**Homo sapiens CTBP2, C-terminal-binding protein 2 (entries 1 to 260 of 782)**

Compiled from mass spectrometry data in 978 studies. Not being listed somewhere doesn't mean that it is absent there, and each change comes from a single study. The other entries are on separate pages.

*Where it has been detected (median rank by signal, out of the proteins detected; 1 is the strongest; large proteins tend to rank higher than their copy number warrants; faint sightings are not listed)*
* ventricular zone | #200 of 2600 (1 study)
* SEM cells | #460 of 8100 (1 study)
* SU.86.86 cells | #550 of 7900 (1 study)
* HD-MB03 cells | #440 of 4300 (2 studies, 320 to 560)
* MAST109 cells | #640 of 8700 (1 study)
* iPSC-derived cardiac cells | #640 of 6800 (1 study)
* Mast97 cells | #730 of 8700 (1 study)
* KCNR cells | #740 of 8700 (1 study)
* cortical plate | #410 of 2600 (1 study)
* KYSE-270 cells | #750 of 8300 (1 study)
* imBMEP-A cells | #500 of 3500 (1 study)
* 143B cells | #590 of 4500 (1 study)
* induced pluripotent stem cells | #740 of 7000 (20 studies, middle half 610 to 1100)
* medulloblastoma tumor | #810 of 8300 (1 study)
* OV81.2 cells | #770 of 7200 (1 study)
* GSC456 glioblastoma stem cells | #770 of 7000 (1 study)
* iPS cells | #540 of 3400 (5 studies, 510 to 610)
* H9 embryonic stem cells | #650 of 4600 (1 study)
* LS1034 cells | #880 of 7900 (1 study)
* pleura | #750 of 5500 (1 study)
* Flp-In T-REx 293 cells | #920 of 8300 (1 study)
* IMR-90 cells | #890 of 7500 (1 study)
* neural stem cells | #960 of 8400 (2 studies, 760 to 1200)
* OVCAR-3 cells | #900 of 7300 (3 studies, 470 to 1200)
* embryonic stem cells | #890 of 7100 (6 studies, 660 to 2100)
* pheochromocytoma cells | #650 of 3600 (1 study)
* retina | #700 of 4100 (2 studies, 360 to 1000)
* hematopoietic stem cells | #640 of 3500 (1 study)
* RD cells | #960 of 7700 (2 studies, 850 to 1100)
* dermal lymphatic endothelial cells | #750 of 4600 (1 study)
* KM12L4a cells | #830 of 5600 (1 study)
* SCC-25 cells | #640 of 3300 (1 study)
* KM12 cells | #840 of 5500 (2 studies, 610 to 1100)
* NT2 cells | #890 of 6100 (2 studies, 560 to 1200)
* neural stem cell spheroids | #580 of 2600 (1 study)
* SH-SY5Y cells | #960 of 7100 (16 studies, middle half 790 to 1400)
* iPSC-derived astrocytes (Homo sapiens with JC polyomavirus) | #1000 of 7600 (1 study)
* trophectoderm-like cells | #1100 of 8600 (1 study)
* brain organoids (Homo sapiens with Oropouche virus) | #830 of 5200 (1 study)
* frontal lobe | #630 of 3000 (1 study)
* endometrial organoids | #380 of 1100 (1 study)
* T-ALL cells | #1000 of 7500 (1 study)
* 451Lu cells | #740 of 4000 (1 study)
* differentiated neural progenitor cells | #910 of 5900 (1 study)
* breast cell lines | #580 of 2300 (1 study)
* LNCaP AI cells | #980 of 6700 (1 study)
* H441 cells | #1000 of 7600 (3 studies, 580 to 1100)
* neuroblastoma cells | #760 of 3800 (1 study)
* TT cells | #1100 of 8100 (1 study)
* OE33 cells | #840 of 4600 (2 studies)
* iPSC-derived cardiomyocyte differentiation culture | #830 of 4400 (1 study)
* SCaBER cells | #930 of 5400 (1 study)
* medulloblastoma | #1100 of 7700 (2 studies, 770 to 1500)
* stem cell-derived cerebral organoids | #970 of 5600 (1 study)
* neurons | #990 of 5800 (1 study)
* SK-N-BE(2) cells (Homo sapiens with Human alphaherpesvirus 3) | #980 of 5600 (1 study)
* iPSC-derived neurons | #1100 of 6800 (6 studies, 500 to 5500)
* pancreatic neuroendocrine neoplasm | #1100 of 7000 (1 study)
* ovarian tumor | #1100 of 7300 (3 studies, 890 to 2800)
* HSC-6 cells | #760 of 3200 (1 study)
* double-positive cells | #1000 of 5800 (1 study)
* kidney organoids | #840 of 3800 (2 studies, 690 to 990)
* kidney tubules | #950 of 5000 (1 study)
* SK-MEL-2 cells | #1200 of 8000 (1 study)
* iPSC-derived neural stem cells (Homo sapiens with Zika virus) | #530 of 1500 (1 study)
* iPSC-derived neural stem cells (Homo sapiens with Dengue virus) | #540 of 1500 (1 study)
* neural progenitor cells | #1100 of 6500 (4 studies, 360 to 1600)
* DU145 cells | #1100 of 6200 (2 studies, 920 to 1300)
* induced neurons | #1200 of 6700 (4 studies, 320 to 1900)
* HEK293A cells | #940 of 4400 (1 study)
* iPSC-derived neural stem cells | #550 of 1500 (1 study)
* OE19 cells | #810 of 3200 (1 study)
* LPS141 cells | #1300 of 8200 (1 study)
* T24 cells | #1100 of 5700 (3 studies, 780 to 2800)
* jejunal enteroids | #1200 of 6700 (1 study)
* TIG-3 cells | #1200 of 6700 (1 study)
* induced hepatocytes | #1100 of 5900 (1 study)
* A1847 cells | #990 of 4400 (1 study)
* HT-29 cells | #1300 of 7100 (6 studies, 500 to 3000)
* H1944 cells | #780 of 2700 (1 study)
* SCC13 cells | #1000 of 4400 (1 study)
* COR-L24 cells | #1400 of 8500 (1 study)
* prostate cancer cells | #1400 of 8400 (2 studies, 1200 to 1600)
* iPSC-derived podocytes | #910 of 3400 (1 study)
* BT-549 cells | #1300 of 7000 (3 studies, 430 to 1600)
* SK-MEL-147 cells | #1400 of 8000 (1 study)
* colorectal cancer organoids | #1200 of 6200 (3 studies, 880 to 4300)
* HBLAK cells | #780 of 2400 (1 study)
* A549-ACE2 cells (Homo sapiens with Severe acute respiratory syndrome-related coronavirus) | #1200 of 5700 (1 study)
* HBEC3-KT cells | #1100 of 4600 (1 study)
* NCI-H660 cells | #1500 of 9500 (1 study)
* mobilized peripheral blood CD34+ cells | #1500 of 8300 (1 study)
* HT-1080 cells | #1100 of 5000 (5 studies, 760 to 2300)
* embryo | #560 of 1200 (1 study)
* SiHa cells (Homo sapiens with Human papillomavirus type 16) | #1000 of 3900 (1 study)
* gastric cancer cell lines | #1400 of 7500 (1 study)
* teratoma | #960 of 3400 (1 study)
* enteroids | #1300 of 6300 (1 study)
* Kasumi-1 cells | #1200 of 5000 (2 studies, 1000 to 1300)
* OV231 cells | #1400 of 7200 (1 study)
* HCA2 fibroblasts | #730 of 2000 (1 study)
* NCI-H1975 cells | #1200 of 5500 (2 studies, 1100 to 1400)
* DLD-1 cells | #1100 of 4200 (8 studies, middle half 900 to 1200)
* SW1463 cells | #1500 of 8600 (1 study)
* UM-UC-3 cells | #1100 of 4100 (2 studies, 990 to 1100)
* maternal-fetal contact region | #580 of 1200 (1 study)
* A549-ACE2 cells | #1300 of 5700 (3 studies, 1200 to 2000)
* brainstem organoids | #920 of 3000 (1 study)
* RH36 cells | #1100 of 4300 (1 study)
* BxPC-3 cells | #970 of 3400 (2 studies, 970 to 980)
* pancreas | #1300 of 6200 (3 studies, 1300 to 2400)
* SW620 cells | #1200 of 5000 (6 studies, 920 to 2200)
* iPSC-derived cardiomyocytes | #1300 of 6100 (6 studies, 380 to 3000)
* HGEK-16 gingival keratinocytes | #940 of 3100 (1 study)
* H4 cells | #1200 of 5100 (1 study)
* peripheral blood AML blasts | #1300 of 5500 (1 study)
* leukemic stem/progenitor cells | #1500 of 7800 (1 study)
* liver sinusoidal endothelial cells | #1400 of 6800 (1 study)
* NCI-H292 cells | #1300 of 6000 (1 study)
* HEL cells | #1300 of 5500 (1 study)
* LUHMES cells | #1200 of 4700 (2 studies, 1100 to 1300)
* adrenal gland | #1400 of 6900 (2 studies, 1200 to 1700)
* BLM cells | #1500 of 7700 (1 study)
* mammary epithelial and breast cancer cell lines | #1100 of 4300 (1 study)
* A2780 cells | #1500 of 7300 (3 studies, 590 to 2000)
* NCI-H2030 cells | #1400 of 6500 (2 studies, 1300 to 1600)
* ChiPS4 cells | #1100 of 3900 (1 study)
* peripheral blood leukemia cells | #1300 of 5600 (3 studies, 980 to 1800)
* naive pluripotent stem cells | #1200 of 4300 (1 study)
* PC-3 and PC-3M cells | #910 of 2600 (1 study)
* A549 cells (Homo sapiens with Human adenovirus C serotype 5) | #1300 of 5600 (1 study)
* NT2-D1 cells | #1200 of 4800 (1 study)
* blood platelets | #1100 of 4100 (1 study)
* A549-ACE2 cells (Homo sapiens with Severe acute respiratory syndrome coronavirus 2) | #1400 of 5700 (3 studies, 1300 to 2000)
* OECM-1 cells | #1500 of 6700 (1 study)
* Panc-1 cells | #1400 of 5900 (7 studies, 460 to 3100)
* A549 cells | #1400 of 6300 (28 studies, middle half 1100 to 1800)
* colon cancer cells | #1400 of 6100 (1 study)
* SK-N-BE(2) cells | #1500 of 6600 (2 studies, 970 to 2000)
* HSMM-C3 cells | #1200 of 4100 (1 study)
* BT-474 cells | #1400 of 5800 (4 studies, 1100 to 2500)
* QBI-293 cells | #1500 of 7000 (1 study)
* prostate cancer organoids | #1500 of 7100 (1 study)
* NIH:OVCAR-3 cells | #1300 of 4900 (1 study)
* HAP1 cells | #1500 of 7000 (12 studies, middle half 1200 to 1800)
* skin tumor | #1500 of 6500 (1 study)
* HMEC-1 cells | #1100 of 3300 (1 study)
* patient-derived tumoroids | #1500 of 6600 (1 study)
* HEK293T cells | #1400 of 5400 (44 studies, middle half 1100 to 1800)
* BEAS-2B cells | #1300 of 5100 (2 studies, 960 to 1700)
* LS180 cells | #2000 of 11000 (1 study)
* pancreatic duct-like organoids | #1400 of 5200 (2 studies, 940 to 1800)
* LM3 cells | #1400 of 5300 (1 study)
* HGEK-16 gingival keratinocytes (Homo sapiens with Aggregatibacter aphrophilus with Aggregatibacter actinomycetemcomitans) | #1100 of 3300 (1 study)
* HEK293T cells (Homo sapiens with Severe acute respiratory syndrome coronavirus 2) | #1400 of 5200 (1 study)
* MDA-MB-415 cells | #1200 of 4000 (1 study)
* hTERT-BJ-5ta fibroblasts | #910 of 2300 (1 study)
* HFFF2 cells | #1500 of 6700 (1 study)
* ovarian carcinoma | #1300 of 4400 (1 study)
* TEX cells | #1600 of 6800 (1 study)
* pluripotent stem cells | #1400 of 5600 (1 study)
* breast tumor | #1200 of 4100 (7 studies, 480 to 1900)
* AC16 cells | #1600 of 6500 (2 studies, 1100 to 2000)
* NB1 cells | #1800 of 8300 (2 studies, 940 to 2600)
* HGEK-16 gingival keratinocytes (Homo sapiens with Aggregatibacter aphrophilus) | #1100 of 3300 (1 study)
* Flp-In 293 cells | #1700 of 7700 (1 study)
* H460 cells | #1100 of 3000 (1 study)
* choroid plexus organoids | #1500 of 6300 (1 study)
* cancer cell lines | #1600 of 6900 (2 studies, 1100 to 2100)
* IMR-32 cells | #1100 of 3200 (1 study)
* HCT116 cells | #1400 of 5300 (31 studies, middle half 1100 to 1600)
* H1792 cells | #1100 of 2900 (1 study)
* HPAF-II cells | #1200 of 3800 (2 studies, 860 to 1600)
* OVCAR-8 cells | #1500 of 6000 (3 studies, 900 to 2200)
* SK-N-SH cells (Homo sapiens with Japanese encephalitis virus) | #1100 of 3200 (1 study)
* KM12SM cells | #1600 of 6700 (1 study)
* CD34+ hematopoietic stem/progenitor cells | #1600 of 7000 (1 study)
* T-REx-293 cells | #1700 of 7100 (2 studies, 1400 to 1900)
* SW480 cells | #1700 of 6900 (7 studies, 780 to 3600)
* HEK293 cells | #1500 of 5500 (48 studies, middle half 1100 to 1800)
* LNCaP cells | #1500 of 6000 (7 studies, 1000 to 2000)
* hESC-derived organoids | #1700 of 7200 (1 study)
* A431 cells | #1600 of 6200 (4 studies, 1500 to 2200)
* KM12C cells | #1700 of 6800 (1 study)
* CHP-212 cells | #880 of 1900 (1 study)
* HCC1937 cells | #1300 of 4100 (1 study)
* SK-MEL-28 cells | #1700 of 7000 (2 studies, 1200 to 2200)
* metastatic pancreatic ductal adenocarcinoma tumor | #1700 of 7000 (1 study)
* HL-60 cells | #1200 of 3700 (4 studies, 960 to 2300)
* fibroblasts (Homo sapiens with Human betaherpesvirus 5) | #1700 of 6900 (1 study)
* SKOV3-IP1 cells | #1600 of 6300 (1 study)
* U2OS cells | #1500 of 5200 (18 studies, middle half 1200 to 2000)
* A549 cells (Homo sapiens with Influenza A virus) | #1700 of 7100 (4 studies, 1200 to 2000)
* A549 cells (Homo sapiens with Severe acute respiratory syndrome coronavirus 2) | #1300 of 4100 (4 studies, 960 to 1600)
* iPSC-derived dopaminergic neurons | #1900 of 8800 (1 study)
* VCaP cells | #1700 of 7100 (1 study)
* cerebral organoids | #1600 of 5700 (8 studies, middle half 990 to 1800)
* U-87 MG cells | #1800 of 7900 (2 studies, 1100 to 2500)
* SK-N-SH cells (Homo sapiens with West Nile virus) | #1200 of 3200 (1 study)
* HEK293 Flp-In cells | #1900 of 8400 (1 study)
* RS4;11 cells | #1600 of 5800 (1 study)
* D283 Med cells | #2000 of 9600 (1 study)
* PSN1 cells | #2000 of 8900 (1 study)
* HFFF2 cells (Homo sapiens with Human betaherpesvirus 5) | #1700 of 6800 (1 study)
* MNT-1 cells | #1600 of 5800 (2 studies, 1100 to 2100)
* HGEK-16 gingival keratinocytes (Homo sapiens with Aggregatibacter actinomycetemcomitans) | #1200 of 3300 (1 study)
* LNCaP-abl cells | #900 of 1900 (1 study)
* PEO1 cells | #1700 of 6300 (1 study)
* BE(2)-C cells | #1600 of 5400 (2 studies, 1100 to 2000)
* bronchial epithelial cells | #1400 of 4600 (2 studies, 900 to 1900)
* A549 cells (Homo sapiens with Influenza B virus) | #1500 of 5300 (1 study)
* umbilical vein endothelial cells | #1500 of 5400 (5 studies, 830 to 2800)
* A375 cells | #1600 of 5900 (14 studies, middle half 1400 to 1700)
* 2102Ep cells | #1200 of 3200 (1 study)
* AGS cells | #1500 of 5300 (3 studies, 1200 to 1900)
* Caki-1 cells | #1200 of 3400 (1 study)
* cancer-associated fibroblasts | #1700 of 6700 (2 studies, 800 to 2700)
* SK-OV-3 cells | #1500 of 4800 (3 studies, 890 to 2400)
* colorectal adenoma | #1500 of 5200 (2 studies, 1400 to 1600)
* HUVEC | #1700 of 6300 (6 studies, 570 to 2700)
* lung microvascular endothelial cells | #1400 of 4600 (1 study)
* WM239A cells | #1800 of 7200 (1 study)
* SK-N-SH cells | #1200 of 3300 (1 study)
* colorectal tumor | #1400 of 4000 (5 studies, 1100 to 2000)
* H1975 cells | #1200 of 3000 (1 study)
* fibroblasts (Homo sapiens with Murine respirovirus) | #1800 of 7300 (1 study)
* brain microvascular endothelial cells | #1500 of 4900 (5 studies, 810 to 1700)
* T47D cells | #1600 of 5200 (6 studies, 530 to 2900)
* breast | #1700 of 5900 (3 studies, 1400 to 3600)
* MIA PaCa-2 cells | #1600 of 5200 (10 studies, middle half 1300 to 1900)
* MCF10A cells | #1600 of 5600 (9 studies, middle half 1200 to 1800)
* patient-derived glioblastoma cells | #1400 of 4100 (1 study)
* pluripotent stem cell-derived neurons | #1400 of 4100 (1 study)
* N/TERT keratinocytes | #1500 of 4700 (1 study)
* peripheral blood leukocytes | #1400 of 4100 (1 study)
* A549-hACE2 cells | #1800 of 6700 (1 study)
* lentoid bodies | #2100 of 8700 (1 study)
* gingival epithelial cells | #750 of 1100 (1 study)
* HFF-1 cells | #1600 of 5400 (3 studies, 770 to 2000)
* A549-hACE2 cells (Homo sapiens with Severe acute respiratory syndrome coronavirus 2) | #1800 of 6700 (1 study)
* HEL92.1.7 cells | #1700 of 5800 (1 study)
* OVSAHO cells | #1600 of 5000 (1 study)
* iPSC-derived midbrain progenitor cells | #1900 of 6700 (1 study)
* A-498 cells | #1700 of 5300 (2 studies, 1500 to 1900)
* KG-1 cells | #1800 of 6000 (1 study)
* ECRF24 cells | #1300 of 3300 (1 study)
* HPNE cells | #1600 of 4900 (1 study)
* ME-1 cells | #1800 of 5800 (1 study)
* MCF-7 cells | #1600 of 4600 (32 studies, middle half 1100 to 2000)
* RPTEC/TERT1 cells | #1300 of 3300 (2 studies, 1100 to 1600)
* HK-2 cells | #1600 of 4600 (2 studies, 1300 to 1800)
* Huh7 xenograft tumor (Homo sapiens with Mus musculus) | #1600 of 4400 (1 study)
* telencephalic organoids | #1800 of 5900 (1 study)
* RPE1 cells | #1500 of 3800 (4 studies, 1000 to 2500)
* iPSC-derived cortical neurons | #1700 of 5500 (2 studies, 1100 to 2400)
* AML cells | #1800 of 6000 (3 studies, 550 to 2700)
* AsPC-1 cells | #1500 of 4000 (3 studies, 1500 to 4600)
* low-grade serous ovarian cancer cells | #1400 of 3400 (1 study)
* ACHN cells | #1400 of 3400 (1 study)
* A375R cells | #1800 of 5600 (1 study)